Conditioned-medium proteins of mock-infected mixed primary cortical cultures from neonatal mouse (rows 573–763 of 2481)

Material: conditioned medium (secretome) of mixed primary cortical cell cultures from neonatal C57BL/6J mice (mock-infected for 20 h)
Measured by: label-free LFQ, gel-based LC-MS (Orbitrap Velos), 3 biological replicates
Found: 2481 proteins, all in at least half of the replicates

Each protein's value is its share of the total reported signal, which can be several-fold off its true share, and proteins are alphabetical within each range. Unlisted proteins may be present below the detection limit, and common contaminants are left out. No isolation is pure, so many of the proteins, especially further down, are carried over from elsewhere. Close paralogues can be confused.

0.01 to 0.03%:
gene_name,protein_id,description
Aco1,P28271,Cytoplasmic aconitate hydratase
Add1,Q9QYC0,Alpha-adducin
Adprh,P54923,ADP-ribosylhydrolase ARH1
Adprs,Q8CG72,ADP-ribosylhydrolase ARH3
Adsl,P54822,Adenylosuccinate lyase
Ahsa1,Q8BK64,Activator of 90 kDa heat shock protein ATPase homolog 1
Aimp1,P31230,Aminoacyl tRNA synthase complex-interacting multifunctional protein 1
Alad,P10518,Delta-aminolevulinic acid dehydratase
Aldh7a1,Q9DBF1,Alpha-aminoadipic semialdehyde dehydrogenase
Alyref/Alyref2,O08583,THO complex subunit 4
Ank2,Q8C8R3,Ankyrin-2
Ap1g1,P22892,AP-1 complex subunit gamma-1
Ap2a2,P17427,AP-2 complex subunit alpha-2
Aplp2,Q06335,Amyloid beta precursor like protein 2
Arpc5,Q9CPW4,Actin-related protein 2/3 complex subunit 5
Atp6ap1,Q9R1Q9,V-type proton ATPase subunit S1
Atp6v1d,P57746,V-type proton ATPase subunit D
Atxn10,P28658,Ataxin-10
Bcat1,P24288,"Branched-chain-amino-acid aminotransferase, cytosolic"
Bcl2l13,P59017,Bcl-2-like protein 13
Blvrb,Q923D2,Flavin reductase (NADPH)
Bmp1,P98063,Bone morphogenetic protein 1
Brox,Q8K2Q7,BRO1 domain-containing protein BROX
Bub3,Q9WVA3,Mitotic checkpoint protein BUB3
Cbr1,P48758,Carbonyl reductase [NADPH] 1
Cbx5,Q61686,Chromobox protein homolog 5
Cdc37,Q61081,Hsp90 co-chaperone Cdc37
Cdv3,Q4VAA2,Protein CDV3
Cirbp,P60824,Cold-inducible RNA-binding protein
Clic4,Q9QYB1,Chloride intracellular channel protein 4
Clstn2,Q9ER65,Calsyntenin-2
Cltb,Q6IRU5,Clathrin light chain B
Cnpy2,Q9QXT0,Protein canopy homolog 2
Cntn1,P12960,Contactin-1
Cntn2,Q61330,Contactin-2
Col12a1,Q60847,Collagen alpha-1(XII) chain
Copa,Q8CIE6,Coatomer subunit alpha
Cope,O89079,Coatomer subunit epsilon
Copg1,Q9QZE5,Coatomer subunit gamma-1
Cops5,O35864,COP9 signalosome complex subunit 5
Copz1,P61924,Coatomer subunit zeta-1
Crkl,P47941,Crk-like protein
Cs,Q9CZU6,"Citrate synthase, mitochondrial"
Csrp1,P97315,Cysteine and glycine-rich protein 1
Cttn,Q60598,Src substrate cortactin
Cul1,Q9WTX6,Cullin-1
Czib,Q8BHG2,CXXC motif containing zinc binding protein
Dctn2,Q99KJ8,Dynactin subunit 2
Ddt,O35215,D-dopachrome decarboxylase
Ddx42,Q810A7,ATP-dependent RNA helicase DDX42
Ddx6,P54823,Probable ATP-dependent RNA helicase DDX6
Dhx15,O35286,ATP-dependent RNA helicase DHX15
Eftud2,O08810,116 kDa U5 small nuclear ribonucleoprotein component
Eif1ax/Eif1a,Q8BMJ3,"Eukaryotic translation initiation factor 1A, X-chromosomal"
Eif3c,Q8R1B4,Eukaryotic translation initiation factor 3 subunit C
Eif3f,Q9DCH4,Eukaryotic translation initiation factor 3 subunit F
Eif3g,Q9Z1D1,Eukaryotic translation initiation factor 3 subunit G
Eif3h,Q91WK2,Eukaryotic translation initiation factor 3 subunit H
Eif3i,Q9QZD9,Eukaryotic translation initiation factor 3 subunit I
Eif3m,Q99JX4,Eukaryotic translation initiation factor 3 subunit M
Eif4b,Q8BGD9,Eukaryotic translation initiation factor 4B
Eif4g1,Q6NZJ6,Eukaryotic translation initiation factor 4 gamma 1
Eif4h,Q9WUK2,Eukaryotic translation initiation factor 4H
Eif6,O55135,Eukaryotic translation initiation factor 6
Elob,P62869,Elongin-B
Erh,P84089,Enhancer of rudimentary homolog
Esd,Q9R0P3,S-formylglutathione hydrolase
Etf1,Q8BWY3,Eukaryotic peptide chain release factor subunit 1
Fkbp2,P45878,Peptidyl-prolyl cis-trans isomerase FKBP2
G3bp2,P97379,Ras GTPase-activating protein-binding protein 2
Gars1,Q9CZD3,Glycine--tRNA ligase
Gnai2,P08752,Guanine nucleotide-binding protein G(i) subunit alpha-2
Gnpda1,O88958,Glucosamine-6-phosphate deaminase 1
Gpm6a,P35802,Neuronal membrane glycoprotein M6-a
Grpel1,Q99LP6,"GrpE protein homolog 1, mitochondrial"
H1-1,P43275,Histone H1.1
Hdgfl3,Q9JMG7,Hepatoma-derived growth factor-related protein 3
Hint1,P70349,Adenosine 5'-monophosphoramidase HINT1
Hmgn1,P18608,Non-histone chromosomal protein HMG-14
Hnrnpdl,Q9Z130,Heterogeneous nuclear ribonucleoprotein D-like
Hnrnpl,Q8R081,Heterogeneous nuclear ribonucleoprotein L
Hnrnpr,Q8VHM5,Heterogeneous nuclear ribonucleoprotein Q
Hprt1,P00493,Hypoxanthine-guanine phosphoribosyltransferase
Igfbp3,P47878,Insulin-like growth factor-binding protein 3
Ipo4,Q8VI75,Importin-4
Ipo7,Q9EPL8,Importin-7
Ipo9,Q91YE6,Importin-9
Kars1,Q99MN1,Lysine--tRNA ligase
Khdrbs1,Q60749,"KH domain-containing, RNA-binding, signal transduction-associated protein 1"
Lbp,Q61805,Lipopolysaccharide-binding protein
Lgals3,P16110,Galectin-3
Lin7c,O88952,Protein lin-7 homolog C
Lmnb2,P21619,Lamin-B2
Lrrc4b,P0C192,Leucine-rich repeat-containing protein 4B
Manf,Q9CXI5,Mesencephalic astrocyte-derived neurotrophic factor
Mat2a,Q3THS6,S-adenosylmethionine synthase isoform type-2
Mfge8,P21956,Lactadherin
Myef2,Q8C854,Myelin expression factor 2
Myh10,Q61879,Myosin-10
Myh9,Q8VDD5,Myosin-9
Myo18a,Q9JMH9,Unconventional myosin-XVIIIa
Ndrg2,Q9QYG0,Protein NDRG2
Nedd8,P29595,Ubiquitin-like protein NEDD8
Nherf1,P70441,Na(+)/H(+) exchange regulatory cofactor NHE-RF1
Nln,Q91YP2,"Neurolysin, mitochondrial"
Nrxn2,E9Q7X7,Neurexin-2
Nudt3,Q9JI46,Diphosphoinositol polyphosphate phosphohydrolase 1
Pa2g4,P50580,Proliferation-associated protein 2G4
Pak2,Q8CIN4,Serine/threonine-protein kinase PAK 2
Parp1,P11103,Poly [ADP-ribose] polymerase 1
Pcdhgc3,Q91XX1,Protocadherin gamma-C3
Pdap1,Q3UHX2,28 kDa heat- and acid-stable phosphoprotein
Pfas,Q5SUR0,Phosphoribosylformylglycinamidine synthase
Pgp,Q8CHP8,Glycerol-3-phosphate phosphatase
Phgdh,Q61753,D-3-phosphoglycerate dehydrogenase
Plcb1,Q9Z1B3,"1-phosphatidylinositol 4,5-bisphosphate phosphodiesterase beta-1"
Plod3,Q9R0E1,Multifunctional procollagen lysine hydroxylase and glycosyltransferase LH3
Pnma8b,G3X9N3,PNMA family member 8B
Ppic,P30412,Peptidyl-prolyl cis-trans isomerase C
Ppp1ca,P62137,Serine/threonine-protein phosphatase PP1-alpha catalytic subunit
Ppt1,O88531,Palmitoyl-protein thioesterase 1
Prkaca,P05132,cAMP-dependent protein kinase catalytic subunit alpha
Pros1,Q08761,Vitamin K-dependent protein S
Prpf19,Q99KP6,Pre-mRNA-processing factor 19
Psmd12,Q9D8W5,26S proteasome non-ATPase regulatory subunit 12
Psmd13,Q9WVJ2,26S proteasome non-ATPase regulatory subunit 13
Psmd14,O35593,26S proteasome non-ATPase regulatory subunit 14
Psmd6,Q99JI4,26S proteasome non-ATPase regulatory subunit 6
Psmd8,Q9CX56,26S proteasome non-ATPase regulatory subunit 8
Ptbp1,P17225,Polypyrimidine tract-binding protein 1
Qki,Q9QYS9,KH domain-containing RNA-binding protein QKI
Rab14,Q91V41,Ras-related protein Rab-14
Rab2a,P53994,Ras-related protein Rab-2A
Rab5c,P35278,Ras-related protein Rab-5C
Rbm3,O89086,RNA-binding protein 3
Rcc2,Q8BK67,Protein RCC2
Rcn2,Q8BP92,Reticulocalbin-2
Robo2,Q7TPD3,Roundabout homolog 2
Rpl13,P47963,Large ribosomal subunit protein eL13
Rpl13a,P19253,Large ribosomal subunit protein uL13
Rpl14,Q9CR57,Large ribosomal subunit protein eL14
Rpl23a,P62751,Large ribosomal subunit protein uL23
Rpl3,P27659,Large ribosomal subunit protein uL3
Rpl5,P47962,Large ribosomal subunit protein uL18
Rpl7,P14148,Large ribosomal subunit protein uL30
Rpl7a,P12970,Large ribosomal subunit protein eL8
Rpl9,P51410,Large ribosomal subunit protein uL6
Rplp2,P99027,Large ribosomal subunit protein P2
Rps10,P63325,Small ribosomal subunit protein eS10
Rps11,P62281,Small ribosomal subunit protein uS17
Rps13,P62301,Small ribosomal subunit protein uS15
Rps14,P62264,Small ribosomal subunit protein uS11
Rps15a,P62245,Small ribosomal subunit protein uS8
Rps2,P25444,Small ribosomal subunit protein uS5
Rps25,P62852,Small ribosomal subunit protein eS25
Rps26,P62855,Small ribosomal subunit protein eS26
Sarnp,Q9D1J3,SAP domain-containing ribonucleoprotein
Sec24c,G3X972,"SEC24 homolog C, COPII coat complex component"
Septin8,Q8CHH9,Septin-8
Septin9,Q80UG5,Septin-9
Sf1,Q64213,Splicing factor 1
Sf3a3,Q9D554,Splicing factor 3A subunit 3
Sf3b2,Q3UJB0,Splicing factor 3B subunit 2
Sh3bgrl3,Q91VW3,SH3 domain-binding glutamic acid-rich-like protein 3
Smarcc2,Q6PDG5,SWI/SNF complex subunit SMARCC2
Snap91,Q61548,Clathrin coat assembly protein AP180
Snrnp200,Q6P4T2,U5 small nuclear ribonucleoprotein 200 kDa helicase
Snrpb2,Q9CQI7,U2 small nuclear ribonucleoprotein B''
Snw1,Q9CSN1,SNW domain-containing protein 1
Ssb,P32067,Lupus La protein homolog
Strap,Q9Z1Z2,Serine-threonine kinase receptor-associated protein
Sugt1,Q9CX34,Protein SGT1 homolog
Supt16h,Q920B9,FACT complex subunit SPT16
Tagln3,Q9R1Q8,Transgelin-3
Tcea1,P10711,Transcription elongation factor A protein 1
Tfg,Q9Z1A1,TFG protein
Thumpd1,Q99J36,THUMP domain-containing protein 1
Tmsb4x,P20065,Thymosin beta-4
Tpm1,P58771,Tropomyosin alpha-1 chain
Trim2,Q9ESN6,Tripartite motif-containing protein 2
Trnt1,Q8K1J6,"CCA tRNA nucleotidyltransferase 1, mitochondrial"
Tspan7,Q62283,Tetraspanin-7
Txndc5,Q91W90,Thioredoxin domain-containing protein 5
Uba2,Q9Z1F9,SUMO-activating enzyme subunit 2
Ube2i,P63280,SUMO-conjugating enzyme UBC9
Ubqln2,Q9QZM0,Ubiquilin-2
Uso1,Q9Z1Z0,General vesicular transport factor p115
Vars1,Q9Z1Q9,Valine--tRNA ligase
Vps26a,P40336,Vacuolar protein sorting-associated protein 26A
Vps26b,Q8C0E2,Vacuolar protein sorting-associated protein 26B
Ythdf2,Q91YT7,YTH domain-containing family protein 2